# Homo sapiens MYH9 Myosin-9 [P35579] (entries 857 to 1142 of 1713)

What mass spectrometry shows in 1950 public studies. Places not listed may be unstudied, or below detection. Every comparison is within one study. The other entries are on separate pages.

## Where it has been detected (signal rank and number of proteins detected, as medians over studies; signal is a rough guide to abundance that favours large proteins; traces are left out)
- HCT-15 cells: no. 540 of 5900 (2 studies, 310 to 760)
- sperm: no. 400 of 3300 (8 studies, middle half 100 to 520)
- SCC-25 cells: no. 400 of 3300 (1 study)
- bone marrow plasma cells: no. 440 of 3900 (1 study)
- 3D intestinal model: no. 230 of 1100 (1 study)
- white matter: no. 320 of 2000 (6 studies, 72 to 800)
- K562 cells: no. 560 of 5900 (23 studies, middle half 160 to 660)
- iPSC-derived neural stem cells: no. 290 of 1500 (1 study)
- 3D intestinal model (Homo sapiens with Entamoeba histolytica): no. 260 of 1200 (1 study)
- VL-17A cells: no. 580 of 6100 (1 study)
- 2-cell embryo: no. 580 of 6100 (1 study)
- iPSC-derived neural stem cells (Homo sapiens with Zika virus): no. 290 of 1500 (1 study)
- H460 cells: no. 530 of 4800 (2 studies, 290 to 770)
- right atrial appendage: no. 490 of 3900 (1 study)
- brain: no. 520 of 4500 (4 studies, 120 to 870)
- diffuse intrinsic pontine glioma cells: no. 400 of 2600 (1 study)
- Huh7 cells (Homo sapiens with Dengue virus): no. 340 of 1800 (1 study)
- brain parenchyma: no. 190 of 570 (1 study)
- soleus muscle: no. 550 of 4700 (2 studies, 470 to 640)
- skeletal muscle fibers: no. 380 of 2200 (7 studies, 110 to 480)
- heart: no. 430 of 2800 (5 studies, 160 to 840)
- substantia nigra: no. 580 of 4800 (3 studies, 380 to 1300)
- skeletal muscle: no. 390 of 2100 (17 studies, middle half 260 to 510)
- bile duct: no. 450 of 2800 (2 studies, 140 to 760)
- differentiated neurons: no. 500 of 3200 (1 study)
- carotid artery: no. 310 of 1200 (2 studies, 140 to 480)
- follicular fluid: no. 280 of 980 (1 study)
- type 1 skeletal muscle fibers: no. 400 of 1900 (1 study)
- tear fluid: no. 450 of 2400 (7 studies, 38 to 620)
- bile: no. 420 of 2000 (2 studies, 300 to 540)
- LUHMES cells: no. 650 of 4700 (2 studies, 290 to 1000)
- cardiac organoids: no. 600 of 3900 (1 study)
- type 2 skeletal muscle fibers: no. 420 of 1900 (1 study)
- frontal lobe: no. 530 of 3000 (1 study)
- SK-N-BE(2)-C cells: no. 670 of 4700 (1 study)
- iPSC-derived dopaminergic neurons: no. 930 of 8800 (1 study)
- cerebellum: no. 620 of 3700 (5 studies, 190 to 940)
- C3A cells: no. 600 of 3400 (1 study)
- OE19 cells: no. 580 of 3200 (1 study)
- temporal cortex: no. 720 of 4800 (2 studies, 700 to 740)
- synovial fluid: no. 210 of 400 (2 studies, 190 to 220)
- blood serum: no. 250 of 520 (5 studies, 140 to 320)
- cerebral cortex: no. 800 of 5500 (5 studies, 120 to 1100)
- cerebellar cortex: no. 430 of 1500 (1 study)
- middle temporal gyrus: no. 660 of 3200 (1 study)
- dentate gyrus: no. 810 of 4900 (1 study)
- sensorimotor cortex: no. 660 of 3200 (1 study)
- HSC-6 cells: no. 660 of 3200 (1 study)
- parietal cortex: no. 720 of 3700 (1 study)
- amniotic fluid cells: no. 500 of 1800 (3 studies, 99 to 640)
- temporal lobe: no. 740 of 3800 (1 study)
- left ventricle myocardium: no. 630 of 2700 (2 studies, 510 to 750)
- ventricular zone: no. 620 of 2600 (1 study)
- brainstem: no. 770 of 4000 (1 study)
- urine: no. 550 of 2000 (7 studies, 69 to 1700)
- lens: no. 380 of 980 (1 study)
- cartilage: no. 310 of 620 (1 study)
- right ventricle myocardium: no. 650 of 2600 (1 study)
- skeletal muscle organoids: no. 390 of 920 (1 study)
- blood plasma: no. 300 of 520 (15 studies, middle half 240 to 340)
- IMR-32 cells: no. 790 of 3200 (1 study)
- occipital cortex: no. 900 of 3800 (1 study)
- amygdala: no. 620 of 1700 (1 study)
- Purkinje cells: no. 890 of 3400 (1 study)
- brain organoids (Homo sapiens with Oropouche virus): no. 1100 of 5200 (1 study)
- Huh-7 Lunet cells: no. 820 of 2700 (1 study)
- motor cortex: no. 910 of 3000 (1 study)
- rectal cancer: no. 1000 of 4000 (1 study)
- feces: no. 410 of 610 (1 study)
- semen: no. 590 of 1300 (2 studies, 260 to 930)
- iPSC-derived midbrain dopaminergic neurons: no. 1400 of 6800 (2 studies, 560 to 2300)
- double-positive cells: no. 1300 of 5800 (1 study)
- aqueous humor: no. 600 of 1100 (3 studies, 350 to 1300)
- LGG275 astrocytoma cells: no. 1300 of 5300 (1 study)
- cortical plate: no. 990 of 2600 (1 study)
- hepatic progenitor cells: no. 1200 of 3400 (1 study)
- nucleus pulposus: no. 580 of 830 (1 study)
- hepatocyte-like cells: no. 1200 of 3300 (1 study)
- neurons: no. 1600 of 5800 (1 study)
- medulla oblongata: no. 1200 of 2900 (1 study)
- telencephalic organoids: no. 2100 of 5900 (1 study)

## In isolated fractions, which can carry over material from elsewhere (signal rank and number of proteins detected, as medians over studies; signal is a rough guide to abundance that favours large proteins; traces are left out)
- fibroblasts, cytosol: no. 1 of 6100 (1 study)
- fibroblasts, cytosol (Homo sapiens with Murine respirovirus): no. 1 of 5900 (1 study)
- trophectoderm stem cells, nanovesicles: no. 1 of 2100 (1 study)
- primary NK cells, extracellular vesicles: no. 1 of 1700 (1 study)
- Huh7 cells, cytoplasm: no. 2 of 5700 (1 study)
- Huh7 cells, nucleus: no. 2 of 4200 (1 study)
- lung fibroblasts, extracellular matrix: no. 1 of 850 (1 study)
- cerebral cortex, microvessels: no. 3 of 6100 (1 study)
- Ewing sarcoma xenograft tumors, plasma membrane (Homo sapiens with Mus musculus): no. 2 of 1800 (1 study)
- fibroblasts, nucleus (Homo sapiens with Murine respirovirus): no. 4 of 6600 (1 study)
- SW1353 cells, ribosomes: no. 1 of 360 (1 study)
- MOLM-14 cells, extracellular vesicles: no. 3 of 2800 (1 study)
- HCA2 fibroblasts, cytosol: no. 1 of 300 (1 study)
- lung microvascular endothelial cells, culture medium: no. 1 of 300 (1 study)
- fibroblasts, nucleus: no. 5 of 6600 (1 study)
- gastric mucus, mucus: no. 2 of 970 (1 study)
- U2OS cells, mitochondria: no. 3 of 2100 (1 study)
- MOLM-13 cells, mitochondria: no. 3 of 2100 (1 study)
- iPSC-derived cardiac fibroblast matrix, decellularized extracellular matrix: no. 5 of 5700 (1 study)
- T24 cells, extracellular matrix: no. 2 of 880 (1 study)
- fibroblasts, organelles (Homo sapiens with Murine respirovirus): no. 6 of 6700 (1 study)
- omentum, extracellular matrix: no. 2 of 730 (1 study)
- medulloblastoma cell lines, extracellular vesicles: no. 1 of 180 (1 study)
- U2OS cells, microtubule-enriched residue: no. 4 of 2800 (1 study)
- neutrophils, cytosol: no. 2 of 980 (2 studies, 2 to 3)
- fibroblasts, organelles: no. 7 of 6700 (1 study)
- RPE-1 cells, cell-derived extracellular matrix: no. 3 of 1200 (1 study)
- breast, extracellular matrix: no. 2 of 540 (1 study)
- vascular smooth muscle cells, extracellular matrix: no. 2 of 480 (1 study)
- placental mesenchymal stromal cells, extracellular vesicles: no. 3 of 880 (1 study)
- kidney organoids, cell surface: no. 2 of 350 (1 study)
- colorectal cancer cell lines, culture medium: no. 7 of 4100 (1 study)
- KM12L4a cells, culture medium: no. 6 of 2700 (1 study)
- HEK293 cells, nucleus: no. 4 of 1200 (1 study)
- metastatic melanoma tissue, extracellular vesicles: no. 9 of 6000 (1 study)
- iPSC-derived astrocytes, extracellular vesicles (Homo sapiens with JC polyomavirus): no. 7 of 3600 (1 study)
- placenta, extracellular matrix: no. 4 of 1100 (1 study)
- HUVEC, extracellular matrix deposit: no. 6 of 1700 (1 study)
- brain microvessels, microvessels: no. 6 of 1600 (1 study)
- glomerulus, extracellular matrix-enriched fraction: no. 5 of 1100 (1 study)
- MDA-MB-231 cells, sheddome supernatant: no. 7 of 2100 (1 study)
- hemodialysis filter membrane eluate, eluate: no. 5 of 1000 (1 study)
- lung cancer cell lines, culture medium: no. 10 of 4100 (1 study)
- trophectoderm stem cells, cell surface: no. 5 of 1000 (1 study)
- dermis, salt-extractable matrix: no. 4 of 640 (1 study)
- dermal fibroblasts, extracellular matrix: no. 6 of 1400 (1 study)
- MDA-MB-468 cells, culture medium: no. 8 of 2400 (1 study)
- appendix, lysosome-enriched fraction: no. 8 of 2100 (1 study)
- PLB-985 cells, extracellular vesicles (Homo sapiens with Aspergillus fumigatus): no. 7 of 1500 (1 study)
- BJ fibroblasts, protein aggregates: no. 7 of 1500 (1 study)
- myoblasts, membranes: no. 10 of 3000 (1 study)
- cancer-associated myofibroblasts, culture medium: no. 6 of 1000 (1 study)
- 3D bone model, culture medium: no. 9 of 2300 (1 study)
- CD4+ T cells, extracellular vesicles: no. 6 of 1000 (1 study)
- BV-173 cells, cell surface: no. 10 of 2500 (1 study)
- RPE1 cells, chromatin: no. 14 of 4600 (1 study)
- keratinocytes, integrin adhesion complexes: no. 8 of 1500 (1 study)
- endothelial cells, insoluble aggregate fraction: no. 2 of 90 (1 study)
- RPE1 cells, DNA-protein cross-links: no. 10 of 2200 (1 study)
- pancreatic cancer cell lines, cell surface: no. 13 of 3600 (1 study)
- kidney tubulointerstitium, extracellular matrix-enriched fraction: no. 9 of 1500 (1 study)
- PLB-985 cells, extracellular vesicles: no. 9 of 1500 (1 study)
- pancreatic cancer cell lines, culture medium: no. 13 of 2900 (2 studies, 9 to 17)
- foreskin fibroblasts, nucleus: no. 16 of 4500 (1 study)
- J82 cells, extracellular matrix: no. 5 of 430 (1 study)
- kidney tubulointerstitium, cellular fraction: no. 11 of 2000 (1 study)
- IMR-90 cells, lysosomes: no. 9 of 1300 (1 study)
- platelets, secretome: no. 11 of 1900 (1 study)
- SupT1 cells, virions (Homo sapiens with Human immunodeficiency virus 1): no. 5 of 370 (1 study)
- endothelial cells, soluble fraction: no. 6 of 530 (1 study)
- MRC-5 cells, membranes: no. 12 of 1800 (2 studies, 3 to 20)
- PC-3 cells, membranes: no. 20 of 4600 (1 study)
- Jurkat cells, extracellular vesicles: no. 16 of 3100 (2 studies, 4 to 29)
- circulating angiogenic cells, culture medium: no. 10 of 1100 (1 study)
- podocytes, integrin adhesion complexes: no. 5 of 280 (1 study)
- blood vessel organoids, secretome: no. 7 of 510 (1 study)
- liver, low-speed pellet: no. 19 of 3600 (1 study)
- K562 cells, lysosomal insoluble fraction: no. 19 of 3600 (1 study)
- cerebral cortex, sarkosyl-insoluble fraction: no. 14 of 1800 (1 study)
- DiFi cells, extracellular nanoparticles: no. 12 of 1300 (1 study)
- trophectoderm stem cells, extracellular vesicles: no. 16 of 2300 (1 study)
- engineered vascular tissue, ECM-enriched extract (guanidine): no. 30 of 7800 (1 study)
- KE-37 cells, centrosomes: no. 19 of 3000 (1 study)
- TOM-1 cells, cell surface: no. 17 of 2300 (1 study)
- SK-BR-3 cells, membranes: no. 18 of 2500 (1 study)
- skin, cellular extract: no. 14 of 1500 (1 study)
- CD8+ T cells, extracellular vesicles: no. 9 of 580 (1 study)
- HUVEC, culture medium: no. 21 of 3100 (1 study)
- PANC-1 cells, extracellular vesicles: no. 19 of 2500 (1 study)
- HIPEC cells, extracellular vesicles (Homo sapiens with Human betaherpesvirus 5): no. 18 of 2300 (1 study)
- salivary pellicle, pellicle: no. 8 of 450 (1 study)
- HIPEC cells, extracellular vesicles: no. 18 of 2200 (1 study)
- angular gyrus, sarkosyl-insoluble fraction: no. 33 of 7500 (1 study)
- bronchial epithelial cells, mucus: no. 24 of 4000 (1 study)
- brain microvascular endothelial cells, extracellular vesicles: no. 15 of 1500 (3 studies, 10 to 47)
- iPSC-derived cortical neurons, insoluble fraction: no. 22 of 3200 (1 study)
- HT-1197 cells, amyloid fraction: no. 15 of 1500 (1 study)
- endothelial cell-pericyte junctions, cell-cell junctions: no. 10 of 630 (1 study)
- nasal epithelial cells, mucus: no. 25 of 4000 (1 study)
- leukocyte- and platelet-rich fibrin, culture medium: no. 12 of 900 (1 study)
- MDA-MB-231 cells, culture medium: no. 21 of 2700 (3 studies, 15 to 220)
- LAPC-4 cells, extracellular vesicles: no. 31 of 5600 (1 study)
- PNT2 cells, membranes: no. 23 of 3000 (1 study)
- glioblastoma cells, mitochondria-associated membranes: no. 37 of 7500 (1 study)
- HEK293T cells, FUS droplets: no. 21 of 2400 (1 study)
- OE21 cells, culture medium: no. 15 of 1200 (1 study)
- U2OS cells, mitochondrial membranes: no. 26 of 3600 (1 study)
- CD4+ T cells, cell surface: no. 9 of 420 (1 study)
- iPSC-derived astrocytes, culture medium: no. 25 of 3100 (1 study)
- iPSC-derived astrocytes, extracellular vesicles: no. 27 of 3600 (1 study)
- lung scaffold, decellularized extracellular matrix: no. 10 of 480 (1 study)
- aortic valve, extracellular vesicles: no. 14 of 900 (1 study)
- K562 cells, extracellular vesicles: no. 20 of 1700 (2 studies, 11 to 28)
- HPDE cells, culture medium: no. 21 of 2000 (1 study)
- SUP-B15 cells, cell surface: no. 23 of 2300 (1 study)
- regulatory T cells, extracellular vesicles: no. 14 of 840 (1 study)
- cancer-associated fibroblasts, culture medium: no. 23 of 2300 (2 studies, 11 to 35)
- KG-1a cells, SMA-resistant membranes: no. 25 of 2700 (1 study)
- HL-60 cells, SMA-resistant membranes: no. 18 of 1400 (1 study)
- vascular smooth muscle cells, extracellular vesicles: no. 24 of 2300 (2 studies, 6 to 41)
- pancreatic cancer cell lines, nucleus: no. 26 of 2800 (1 study)
- liver, RIPA-insoluble fraction: no. 20 of 1600 (1 study)
- MDA-MB-231 cells, exosomes: no. 12 of 530 (1 study)
- neutrophils, neutrophil extracellular traps: no. 10 of 400 (2 studies, 3 to 18)
- natural killer cells, extracellular vesicles: no. 14 of 700 (1 study)
- HF-TERT fibroblasts, cell surface (Homo sapiens with human cytomegalovirus): no. 22 of 1700 (1 study)
- monocyte-derived macrophages, cell surface: no. 16 of 890 (1 study)
- IMR-90 cells, insoluble fraction: no. 46 of 7300 (1 study)
- MCF7 cells, membrane and organelle fraction: no. 23 of 1800 (1 study)
- virions (Human betaherpesvirus 5 with Homo sapiens): no. 23 of 1800 (1 study)
- brain microvascular endothelial cells, extracellular vesicles (Homo sapiens with Escherichia coli): no. 19 of 1200 (1 study)
- KOPN-8 cells, cell surface: no. 26 of 2100 (1 study)
- seminal plasma, extracellular vesicles: no. 27 of 2200 (1 study)
- EBV B lymphoblastoid cells, cell surface: no. 30 of 2700 (1 study)
- bronchoalveolar lavage fluid, depleted of abundant proteins: no. 24 of 1700 (1 study)
- carotid atherosclerotic plaque, extracellular vesicles: no. 18 of 980 (2 studies, 15 to 22)
- MDS-L cells, nucleus: no. 29 of 2400 (1 study)
- spinal cord, synaptoneurosomes: no. 45 of 5500 (1 study)
- retinal pigment epithelium, mitochondria-enriched fraction: no. 39 of 4100 (1 study)
- NCI-H358 cells in decellularized lung scaffold, extracellular matrix extract (Homo sapiens with Rattus norvegicus): no. 33 of 3000 (1 study)
- RT4 cells, amyloid fraction: no. 22 of 1300 (1 study)
- BEAS-2B cells, nucleus: no. 38 of 3600 (1 study)
- Caco-2 cells, membranes: no. 34 of 2600 (1 study)
- K562 cells, NP-40-soluble fraction: no. 50 of 5400 (1 study)
- glioblastoma cells, culture medium: no. 33 of 2300 (2 studies, 13 to 53)
- HCT116 cells, cytoplasm: no. 38 of 3000 (2 studies, 7 to 68)
- 16HBE14o- cells, microvesicles: no. 43 of 3800 (1 study)
- HCT116 cells, membranes: no. 39 of 3100 (2 studies, 10 to 68)
- bronchial epithelial cells, apical secretome: no. 16 of 500 (1 study)
- SEM cells, cell surface: no. 35 of 2400 (1 study)
- U2OS cells, SDS-insoluble fraction: no. 23 of 1000 (1 study)
- kidney organoids, extracellular matrix: no. 45 of 3500 (1 study)
- MHCC97L cells, extracellular vesicles: no. 29 of 1500 (1 study)
- plasma cells, cell surface: no. 46 of 3500 (1 study)
- U937 cells, culture medium: no. 36 of 2100 (1 study)
- brain microvascular endothelial cells, culture medium: no. 33 of 1700 (1 study)
- HCT116 cells, nucleus: no. 45 of 3100 (4 studies, 17 to 180)
- RS4;11 cells, cell surface: no. 42 of 2600 (1 study)
- wound fluid, peptide fraction (<30 kDa filtrate): no. 24 of 840 (1 study)
- aortic valve, core matrisome extract: no. 23 of 740 (1 study)
- LN-308 cells, culture medium: no. 28 of 1100 (1 study)
- UM-UC-3 cells, extracellular matrix: no. 22 of 650 (1 study)
- MIA PaCa-2 cells, soluble fraction: no. 40 of 2000 (1 study)
- skin, soluble ECM extract: no. 24 of 700 (1 study)
- MDA-MB-231 cells, nucleus: no. 62 of 4600 (1 study)
- HEK293 cells, soluble fraction: no. 60 of 4300 (1 study)
- BEL-1 cells, cell surface: no. 44 of 2300 (1 study)
- dental pulp stem cells, culture medium: no. 44 of 2300 (1 study)
- stomach, ultrafiltrate below 10 kDa: no. 38 of 1700 (1 study)
- Expi293F cells, extracellular vesicles: no. 50 of 2900 (1 study)
- breast cancer bone metastatic cells, Dact1 condensates: no. 31 of 1100 (1 study)
- MEG-01 cells, secretome: no. 46 of 2300 (1 study)
- WI-26 fibroblasts, culture medium: no. 43 of 2000 (1 study)
- Jurkat cells, SMA-resistant membranes: no. 38 of 1500 (1 study)
- H1299 cells, extracellular vesicles: no. 25 of 640 (1 study)
- MHCCLM3 cells, extracellular vesicles: no. 38 of 1500 (1 study)
- foreskin fibroblasts, cytoplasm: no. 77 of 5900 (1 study)
- RPMI 8226 cells, cell surface: no. 57 of 2900 (2 studies, 41 to 73)
- PC-3 cells, extracellular vesicles: no. 51 of 2300 (2 studies, 42 to 60)
- CD8+ T cell blasts, extracellular vesicles: no. 9 of 71 (1 study)
- mesenchymal stem cells, culture medium: no. 33 of 950 (1 study)
- HS-5 cells, culture medium: no. 47 of 1900 (1 study)
- ovary, extracellular matrix-enriched fraction: no. 16 of 220 (1 study)
- L363 cells, cell surface: no. 59 of 3000 (1 study)
- pancreatic cancer cells, culture medium: no. 40 of 1300 (1 study)
- LNCaP cells, extracellular vesicles: no. 69 of 3800 (1 study)
- pancreatic cancer stem cells, culture medium: no. 42 of 1400 (1 study)
- HL-60 cells, nucleus: no. 45 of 1600 (2 studies, 17 to 73)
- MM.1S cells, cell surface: no. 61 of 2900 (1 study)
- MDA-MB-231 cells, cytosol: no. 74 of 4200 (1 study)
- HBEC34-KT cells, culture medium: no. 43 of 1400 (1 study)
- myotubes, culture medium: no. 58 of 2500 (1 study)
- BxPC-3 cells, culture medium: no. 59 of 2600 (1 study)
- REH cells, cell surface: no. 57 of 2300 (1 study)
- saliva, extracellular vesicles: no. 36 of 900 (2 studies, 12 to 60)
- ARH-77 cells, cell surface: no. 60 of 2500 (1 study)
- HEK293T cells, microsomes: no. 97 of 6400 (1 study)
- fimbria, extracellular matrix-enriched fraction: no. 13 of 110 (1 study)
- breast fibroblasts, extracellular vesicles: no. 43 of 1100 (1 study)
- stem cells from human exfoliated deciduous teeth, culture medium: no. 60 of 2100 (1 study)
- AsPC-1 cells, culture medium: no. 48 of 1300 (1 study)
- bone marrow, extracellular vesicles: no. 41 of 950 (1 study)
- MT-2 cells, culture medium (Homo sapiens with human T-lymphotropic virus 1): no. 39 of 830 (1 study)
- brain, extracellular matrix: no. 49 of 1200 (1 study)
- naive pluripotent stem cells, chromatin: no. 110 of 5600 (1 study)